**PC P-40:2**

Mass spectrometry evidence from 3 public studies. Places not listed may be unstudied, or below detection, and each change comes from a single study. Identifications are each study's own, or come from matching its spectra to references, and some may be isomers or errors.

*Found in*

• frontal cortex (Homo sapiens) [1 study]
• blood serum (Mus musculus) [1 study]
• cerebral cortex (Mus musculus) [1 study]

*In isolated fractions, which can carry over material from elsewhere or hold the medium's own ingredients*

• frontal cortex, extracellular vesicles (Homo sapiens) [1 study]